Title: Staphylococcus aureus Large ribosomal subunit protein uL29 (rpmC)

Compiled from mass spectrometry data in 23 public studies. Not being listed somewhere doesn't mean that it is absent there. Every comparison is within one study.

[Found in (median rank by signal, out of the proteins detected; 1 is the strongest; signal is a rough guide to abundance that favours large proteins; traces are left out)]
- cultured cells; rank 120 of 1300 (21 studies, middle half 33 to 200)

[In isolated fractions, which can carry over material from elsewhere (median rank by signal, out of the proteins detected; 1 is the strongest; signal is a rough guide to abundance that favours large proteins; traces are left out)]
- cultured cells, cell surface; rank 41 of 510 (1 study)
- cultured cells, culture medium; rank 170 of 1000 (2 studies, 160 to 170)
- cultured cells, cytoplasm; rank 160 of 730 (1 study)

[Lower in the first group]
- Staphylococcus aureus strain BPH2819 cultured cells | pooled human serum (2 h) vs RPMI 1640 medium (2 h) | 2.2-fold (n=6)
- ciprofloxacin-resistant Staphylococcus aureus (strain NCTC 8325 background) | A549 cell infection environment vs TSB medium | 2.1-fold (n=3)
- ciprofloxacin-sensitive Staphylococcus aureus (strain NCTC 8325 background) | A549 cell infection environment vs TSB medium | 1.7-fold (n=3)
- Staphylococcus aureus NCTC 8325 cultures in stationary growth phase | 3.13 µM I16 vs DMSO, stationary phase | 2.1-fold (n=3)
- secreted proteins from Staphylococcus aureus USA300 LAC cultures grown in TSB | 6 h vs 3 h of growth | 1.5-fold (n=4)
- Staphylococcus aureus USA300 JE2 cultures in BHI broth | cefazolin (16 µg/mL) vs untreated | 2-fold (n=3)
- Staphylococcus aureus JE2 (MRSA) cultures grown on agar | growth on bovine serum vs growth on BHI | 2.9-fold (n=5)
- Staphylococcus aureus JE2 (MRSA) cultures grown on agar | growth in milk vs growth on BHI | 9-fold (n=5)
- Staphylococcus aureus JE2 (MRSA) cultures grown on agar | growth in milk vs growth on bovine serum | 2.7-fold (n=5)

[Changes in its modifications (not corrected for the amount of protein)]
- T40 phosphorylation (Q2FW14): Staphylococcus aureus NCTC 8325 cells | stp deletion vs wild type, both at pH 5.5 | 11-fold higher (n=4)